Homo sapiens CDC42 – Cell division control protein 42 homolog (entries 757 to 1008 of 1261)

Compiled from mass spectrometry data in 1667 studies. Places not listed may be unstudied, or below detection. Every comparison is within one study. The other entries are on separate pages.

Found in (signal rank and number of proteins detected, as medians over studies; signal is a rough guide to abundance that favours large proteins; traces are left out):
A549-hACE2 cells: #1300 of 6700 (1 study)
IMR-32 cells: #930 of 3200 (1 study)
HEK293T cells (Homo sapiens with Human immunodeficiency virus 2): #470 of 810 (1 study)
subplate: #480 of 830 (1 study)
HFFF2 cells (Homo sapiens with Human betaherpesvirus 5): #1400 of 6800 (1 study)
gingival crevicular fluid (Homo sapiens with microbial community): #830 of 2500 (1 study)
A549-hACE2 cells (Homo sapiens with Severe acute respiratory syndrome coronavirus 2): #1400 of 6700 (1 study)
duodenum: #610 of 1300 (2 studies, 440 to 780)
iPSC-derived neural stem cells: #660 of 1500 (1 study)
skin tumor: #1000 of 3500 (2 studies, 190 to 1800)
imBMEP-A cells: #1000 of 3500 (1 study)
nucleus pulposus: #490 of 830 (1 study)
sperm: #870 of 2600 (9 studies, middle half 460 to 1100)
SW1710 cells: #870 of 2500 (1 study)
NCH82 cells: #880 of 2600 (1 study)
Flp-In T-REx 293 cells: #1600 of 8300 (1 study)
A2780 cells: #1400 of 6100 (4 studies, 650 to 2000)
gingival crevicular fluid: #520 of 880 (1 study)
NBL-S cells: #1100 of 3900 (1 study)
RMG-1 cells: #900 of 2500 (1 study)
WM-266-4 cells: #880 of 2500 (1 study)
LNCaP cells: #1300 of 5000 (8 studies, middle half 1100 to 1800)
blood plasma: #600 of 1100 (2 studies, 510 to 690)
skeletal muscle myotubes: #1000 of 3400 (2 studies, 230 to 1900)
KURAMOCHI cells: #1300 of 5100 (1 study)
A-498 cells: #1500 of 7400 (1 study)
SNU-423 cells: #1500 of 6600 (1 study)
maternal-fetal contact region: #630 of 1200 (1 study)
follicular fluid: #570 of 980 (1 study)
iPSC-derived retinal pigment epithelium: #1600 of 7600 (1 study)
ES-2 cells: #1300 of 4800 (1 study)
Flp-In 293 cells: #1600 of 7700 (1 study)
skeletal muscle: #850 of 2200 (15 studies, middle half 690 to 1000)
NCI-H292 cells: #830 of 2000 (1 study)
dorsal subventricular zone: #510 of 770 (1 study)
embryo: #630 of 1200 (1 study)
OCI-Ly1 cells: #1600 of 7900 (1 study)
small intestine epithelium: #550 of 890 (1 study)
cardiac microtissue: #1100 of 3300 (1 study)
IGROV1 cells: #1300 of 5200 (1 study)
OE33 cells: #1200 of 4600 (2 studies, 880 to 1600)
T-REx-293 cells: #1600 of 7100 (2 studies, 790 to 2300)
HepAD38 cells: #1200 of 4400 (1 study)
OVSAHO cells: #1300 of 5000 (1 study)
spinal cord: #540 of 820 (1 study)
hCMEC/D3 cells: #1400 of 5500 (2 studies, 620 to 2200)
BPH1 cells: #750 of 1600 (1 study)
TIG-3 cells: #1500 of 6700 (1 study)
soleus muscle: #1300 of 4700 (2 studies, 910 to 1700)
UMRC-2 cells: #940 of 2400 (1 study)
adipocytes: #1200 of 3700 (2 studies, 700 to 1600)
HCC38 cells: #600 of 960 (1 study)
small airway: #1000 of 2600 (1 study)
cerebellar white matter: #590 of 890 (1 study)
MO3.13 cells: #890 of 2000 (2 studies, 340 to 1400)
CaOV3 cells: #1400 of 5000 (1 study)
dermal interstitial fluid: #710 of 1300 (1 study)
mammary epithelial and breast cancer cell lines: #1300 of 4300 (1 study)
gastric tumor stroma: #800 of 1500 (1 study)
outer annulus fibrosus: #800 of 1500 (1 study)
endometrial organoids: #670 of 1100 (1 study)
JJN-3 cells: #1900 of 8400 (1 study)
heart left ventricle: #1100 of 3100 (5 studies, 810 to 1600)
LNCaP AI cells: #1700 of 6700 (1 study)
trophectoderm stem cells: #1100 of 3000 (1 study)
PeTa cells: #1300 of 3700 (1 study)
HBEC3-KT cells: #1400 of 4600 (1 study)
perirhinal cortex: #1500 of 4900 (1 study)
glioblastoma tumor: #1200 of 3100 (1 study)
surgical drain fluid: #870 of 1700 (1 study)
midbrain organoids: #1400 of 4400 (2 studies, 1200 to 1500)
NCI-H1568 cells: #1800 of 7200 (1 study)
testis: #1600 of 5700 (1 study)
Patu-T cells: #1100 of 2800 (1 study)
LNCaP-abl cells: #950 of 1900 (1 study)
RD cells (Homo sapiens with Enterovirus A71): #1100 of 2600 (1 study)
H1792 cells: #1200 of 2900 (1 study)
dental plaque (microbial community with Homo sapiens): #1100 of 2500 (1 study)
gastric tumor tissue: #870 of 1500 (1 study)
upper respiratory tract swabs (Homo sapiens with Severe acute respiratory syndrome coronavirus 2): #780 of 1200 (1 study)
alveoli: #840 of 1400 (1 study)
heart: #1200 of 2800 (5 studies, 790 to 1300)
amygdala: #940 of 1700 (1 study)
colorectal adenoma: #1800 of 6300 (2 studies, 690 to 3000)
NIH:OVCAR-3 cells: #1600 of 4900 (1 study)
SUIT-2.028 cells: #970 of 1700 (1 study)
Huh7 cells (Homo sapiens with MERS coronavirus): #1900 of 6900 (1 study)
ventricular zone: #1200 of 2600 (1 study)
RT-112 cells: #1200 of 2600 (2 studies, 720 to 1700)
HCT-15 cells: #1800 of 5900 (2 studies, 1500 to 2200)
endothelial cells: #1200 of 2700 (2 studies, 230 to 2200)
H1688 cells: #1100 of 2200 (1 study)
medulloblastoma tumor: #2200 of 8300 (1 study)
cortical plate: #1200 of 2600 (1 study)
OMM2.3 cells: #1400 of 3300 (1 study)
skeletal muscle fibers: #1200 of 2400 (4 studies, 510 to 1400)
fibroblasts (Homo sapiens with Murine respirovirus): #2200 of 7300 (1 study)
PNT1A cells: #1800 of 5300 (1 study)
myospheres: #1300 of 2500 (1 study)
B cells: #1400 of 2900 (3 studies, 350 to 2600)
K029A cells: #2100 of 6600 (1 study)
Purkinje cells: #1500 of 3400 (1 study)
KBM-7 cells: #2300 of 7500 (1 study)
GSC456 glioblastoma stem cells: #2300 of 7000 (1 study)
internal thoracic artery endothelial cells: #1500 of 3000 (1 study)
nasal mucosa: #1400 of 2400 (2 studies, 310 to 2400)
diffuse intrinsic pontine glioma cells: #1400 of 2600 (1 study)
urothelial cells (Homo sapiens with BK polyomavirus): #2500 of 7500 (1 study)
LM2 cells: #2500 of 7400 (1 study)
left atrial appendage: #1400 of 2200 (1 study)
type 1 skeletal muscle fibers: #1300 of 1900 (1 study)
urothelial cells: #2600 of 7500 (1 study)
D283 Med cells: #3100 of 9600 (1 study)
NCI-H929 cells: #2900 of 8500 (1 study)
CHME3 cells: #2100 of 3800 (1 study)
renal proximal tubular epithelial cells (Homo sapiens with BK polyomavirus): #3000 of 7500 (1 study)
renal proximal tubular epithelial cells: #3000 of 7500 (1 study)
KCNR cells: #3600 of 8700 (1 study)
MAST109 cells: #3700 of 8700 (1 study)
Mast97 cells: #3800 of 8700 (1 study)
osteosarcoma cells: #3500 of 7100 (1 study)
HaCaT cells (Homo sapiens with Human alphaherpesvirus 1): #3200 of 5800 (1 study)
VL-17A cells: #3400 of 6100 (1 study)
giant cell tumor of bone cells: #3700 of 7000 (1 study)
cervical squamous cell carcinoma cells: #3500 of 6300 (1 study)

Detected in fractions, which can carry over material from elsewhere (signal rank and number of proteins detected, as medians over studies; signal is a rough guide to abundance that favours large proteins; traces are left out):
ARPE-19 cells, late endosomes: #34 of 2400 (1 study)
MDA-MB-231 cells, membranes: #60 of 4300 (1 study)
C91/PL cells, virions (Homo sapiens with Human T-lymphotropic virus 1): #47 of 2100 (1 study)
THP-1 macrophages, lipid droplets: #47 of 1600 (1 study)
HIPEC cells, extracellular vesicles: #64 of 2200 (1 study)
HIPEC cells, extracellular vesicles (Homo sapiens with Human betaherpesvirus 5): #67 of 2300 (1 study)
MT-2 cells, extracellular vesicles (Homo sapiens with human T-lymphotropic virus 1): #35 of 570 (1 study)
ARPE-19 cells, early endosomes: #76 of 2600 (1 study)
SK-N-AS cells, plasma membrane: #100 of 4400 (1 study)
amniotic fluid, extracellular vesicles: #98 of 3400 (3 studies, 97 to 300)
PANC-1 cells, extracellular vesicles: #85 of 2500 (1 study)
U2OS cells, mitochondrial membranes: #100 of 3600 (1 study)
16HBE14o- cells, microvesicles (Homo sapiens with Mycobacteroides abscessus): #120 of 4500 (1 study)
ARPE-19 cells, extracellular vesicles: #75 of 1700 (1 study)
seminal plasma, extracellular vesicles: #93 of 2200 (1 study)
MDA-MB-231 cells, cytosol: #130 of 4200 (1 study)
HUVEC, extracellular vesicles (Homo sapiens with Zika virus): #54 of 660 (1 study)
NBL-S cells, plasma membrane: #160 of 4800 (1 study)
NLF cells, plasma membrane: #150 of 4300 (1 study)
IMR-90 cells, insoluble fraction: #190 of 7300 (1 study)
iPSC-derived astrocytes, extracellular vesicles: #140 of 3600 (1 study)
Expi293F cells, extracellular vesicles: #130 of 2900 (1 study)
16HBE14o- cells, microvesicles: #160 of 3800 (1 study)
apoptotic bodies, extracellular vesicles: #120 of 2200 (1 study)
iPSC-derived astrocytes, extracellular vesicles (Homo sapiens with JC polyomavirus): #160 of 3600 (1 study)
regulatory T cells, extracellular vesicles: #77 of 840 (1 study)
SK-N-BE(2)-C cells, plasma membrane: #190 of 4900 (1 study)
brain, extracellular vesicles: #140 of 2400 (2 studies, 82 to 190)
natural killer cells, extracellular vesicles: #75 of 700 (1 study)
CD4+ T cells, extracellular vesicles: #90 of 1000 (1 study)
HPDE6-C7 cells, cell-derived extracellular matrix: #68 of 570 (1 study)
LAPC-4 cells, extracellular vesicles: #210 of 5600 (1 study)
urine, extracellular vesicles: #100 of 1300 (10 studies, middle half 72 to 140)
Ewing sarcoma xenograft tumors, plasma membrane (Homo sapiens with Mus musculus): #120 of 1800 (1 study)
SK-MEL-147 cells, extracellular vesicles: #66 of 500 (1 study)
vascular smooth muscle cells, extracellular vesicles: #180 of 3900 (1 study)
SH-SY5Y cells, plasma membrane: #210 of 4600 (1 study)
MCF10A cells, extracellular vesicles: #99 of 1000 (3 studies, 52 to 130)
fetal cortex cerebroids, insoluble extracellular matrix fraction: #160 of 2500 (1 study)
trophectoderm stem cells, extracellular vesicles: #170 of 2300 (1 study)
foreskin fibroblasts, cytoplasm: #270 of 5900 (1 study)
MDA-MB-231 cells, nucleus: #240 of 4600 (1 study)
engineered vascular tissue, soluble extract: #320 of 8100 (1 study)
brain white matter, myelin: #240 of 4600 (1 study)
glioma cells, extracellular vesicles: #110 of 980 (1 study)
HCT116 cells, extracellular vesicles: #92 of 630 (1 study)
HepG2 cells, mitochondria: #150 of 1700 (1 study)
retina, RIPA buffer extract: #250 of 4600 (1 study)
white matter, extracellular vesicles: #220 of 3500 (1 study)
16HBE14o- cells, extracellular vesicles: #130 of 1200 (1 study)
lens, urea-insoluble fraction: #76 of 400 (1 study)
A3.01 cells, extracellular vesicles: #100 of 770 (1 study)
MDA-MB-231 cells, exosomes: #91 of 530 (1 study)
A549 cells, early endosomes (Homo sapiens with Influenza A virus): #340 of 7400 (1 study)
HCT116 cells, membranes: #220 of 3100 (2 studies, 170 to 270)
MDA-MB-231 cells, extracellular vesicles: #140 of 1200 (9 studies, middle half 87 to 180)
PLB-985 cells, extracellular vesicles (Homo sapiens with Aspergillus fumigatus): #160 of 1500 (1 study)
MOLM-14 cells, extracellular vesicles: #230 of 2800 (1 study)
CD8+ T cells, extracellular vesicles: #100 of 580 (1 study)
THP-1 cells, culture medium: #190 of 2000 (1 study)
A549 cells, late endosomes (Homo sapiens with Influenza A virus): #370 of 7200 (1 study)
myoblasts, membranes: #240 of 3000 (1 study)
lung, extracellular vesicles: #190 of 1800 (1 study)
lung, soluble fraction: #210 of 2300 (1 study)
umbilical vein endothelial cells, mitochondria (Homo sapiens with Acinetobacter baumannii): #230 of 2600 (1 study)
RL95-2 cells, extracellular vesicles: #170 of 1400 (1 study)
placental mesenchymal stromal cells, extracellular vesicles: #130 of 880 (1 study)
appendix, lysosome-enriched fraction: #210 of 2100 (1 study)
UM-UC-3 cells, extracellular matrix: #120 of 650 (1 study)
glomerulus, cellular fraction: #220 of 2300 (1 study)
Jurkat cells, extracellular vesicles: #300 of 4100 (2 studies, 150 to 440)
HEK293F cells, cytoplasm: #350 of 5700 (1 study)
PLB-985 cells, extracellular vesicles: #180 of 1500 (1 study)
red blood cells, membranes: #160 of 1100 (1 study)
MHCCLM3 cells, extracellular vesicles: #180 of 1500 (1 study)
Kelly cells, plasma membrane: #270 of 3400 (1 study)
K562 cells, mitochondria insoluble fraction: #240 of 2700 (1 study)
frontal cortex, sarkosyl-insoluble fraction: #220 of 2100 (1 study)
neutrophils, neutrophil extracellular traps: #120 of 640 (1 study)
Caco-2 cells, membranes: #240 of 2600 (1 study)
MRC-5 cells, membranes: #260 of 2800 (1 study)
PC-3 cells, extracellular vesicles: #150 of 1000 (3 studies, 83 to 550)
brain microvascular endothelial cells, extracellular vesicles (Homo sapiens with Escherichia coli): #170 of 1200 (1 study)
virions (Human betaherpesvirus 5 with Homo sapiens): #230 of 2300 (2 studies, 160 to 300)
engineered vascular tissue, ECM-enriched extract (guanidine): #430 of 7800 (1 study)
induced pluripotent stem cells, mitochondria-enriched membranes: #280 of 3300 (1 study)
pancreatic cancer cell lines, nucleus: #260 of 2800 (1 study)
T cells, extracellular vesicles: #120 of 560 (1 study)
BJ fibroblasts, protein aggregates: #190 of 1500 (1 study)
SHEP21N cells, membranes: #280 of 3200 (1 study)
spinal cord, synaptoneurosomes: #370 of 5500 (1 study)
kidney organoids, cell surface: #94 of 350 (1 study)
saliva, extracellular vesicles: #170 of 1100 (1 study)
umbilical vein endothelial cells, mitochondria: #270 of 2900 (1 study)
breast adipose tissue, extracellular vesicles: #240 of 2300 (1 study)
circulating angiogenic cells, culture medium: #170 of 1100 (1 study)
HEK293 cells, mitochondria: #300 of 3400 (5 studies, 150 to 840)
NGP cells, plasma membrane: #390 of 5500 (1 study)
NB-EBC1 cells, plasma membrane: #370 of 5000 (1 study)
angular gyrus, Sarkosyl-soluble fraction: #330 of 4000 (1 study)
MHCC97L cells, extracellular vesicles: #200 of 1500 (1 study)
glioblastoma cells, mitochondria-associated membranes: #460 of 7500 (1 study)
DOK cells, migrasomes: #250 of 2300 (1 study)
nasal epithelial cells, mucus: #340 of 4000 (1 study)
HEK293F cells, cytosol: #300 of 2900 (1 study)
frontal cortex, aggregate-depleted supernatant: #220 of 1500 (1 study)
fibroblasts, mitochondria-enriched membranes: #310 of 3100 (1 study)
prefrontal cortex, large extracellular vesicles: #190 of 1100 (1 study)
platelets, secretome: #250 of 1900 (1 study)
MM.1S cells, cell surface: #320 of 2900 (1 study)
platelets, extracellular vesicles: #170 of 810 (1 study)
NCCIT cells, membranes: #350 of 3400 (1 study)
OMM2.5 cells, extracellular vesicles: #240 of 1600 (1 study)
P493-6 cells, membranes: #320 of 2700 (1 study)
iPSC-derived astrocytes, culture medium: #350 of 3100 (1 study)
cardiac progenitor cells, extracellular vesicles: #200 of 1100 (1 study)
cerebral cortex, synaptosomes: #180 of 840 (1 study)
K562 cells, extracellular vesicles: #220 of 1200 (1 study)
neutrophils, cytosol: #250 of 1500 (1 study)
U2OS cells, mitochondria-enriched membranes: #400 of 3900 (1 study)
bronchial epithelial cells, mucus: #410 of 4000 (1 study)
iPSC-derived cardiac fibroblast matrix, decellularized extracellular matrix: #500 of 5700 (1 study)
PNT2 cells, membranes: #370 of 3000 (1 study)
THP-1 macrophages, culture medium: #220 of 1100 (2 studies, 91 to 360)
MCF7 cells, extracellular vesicles: #260 of 1500 (4 studies, 65 to 750)
brain, total lysate: #220 of 1100 (1 study)
skin, amyloid fibril extract: #300 of 1900 (1 study)